# PDAT1 Phospholipid:diacylglycerol acyltransferase 1, Arabidopsis thaliana [Q9FNA9]

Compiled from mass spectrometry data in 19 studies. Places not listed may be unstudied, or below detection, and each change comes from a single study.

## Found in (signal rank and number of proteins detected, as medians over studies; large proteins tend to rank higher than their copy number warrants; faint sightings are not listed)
- cell suspension culture  rank 1700 of 4800 (1 study)
- shoot  rank 1700 of 4100 (2 studies, 1400 to 2100)
- leaf epidermis  rank 1800 of 3700 (1 study)
- leaf epidermis (Arabidopsis thaliana with Fusarium graminearum)  rank 2100 of 3600 (1 study)
- leaf  rank 2000 of 3200 (2 studies, 1900 to 2200)
- whole plant  rank 2700 of 5500 (4 studies, 2400 to 3800)
- seedling  rank 2800 of 5000 (6 studies, 1700 to 4000)
- root  rank 3600 of 6600 (5 studies, 1700 to 4200)
- seed  rank 5300 of 7800 (1 study)

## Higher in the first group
- roots of 15-day-old Arabidopsis thaliana seedlings | ctu2 mutant vs wild type | 3.1× (n=6)

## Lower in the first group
- Arabidopsis thaliana Col-0 plants | carbon starvation vs control with carbon | quantified only in control (n=4)
- Arabidopsis thaliana plants | carbon starvation vs control with carbon, in atg8 nine-gene mutant | 2.6× (n=4)

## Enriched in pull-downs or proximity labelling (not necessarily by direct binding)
- streptavidin pull-downs from roots of Arabidopsis thaliana seedlings fed biotin | CASP1-TurboID vs cytosolic TurboID | quantified only in CASP1-TurboID (n=3)
- streptavidin pull-downs from roots of Arabidopsis thaliana seedlings fed biotin | CASP1-TurboID vs plasma membrane TurboID (SYP122) | quantified only in CASP1-TurboID (n=3)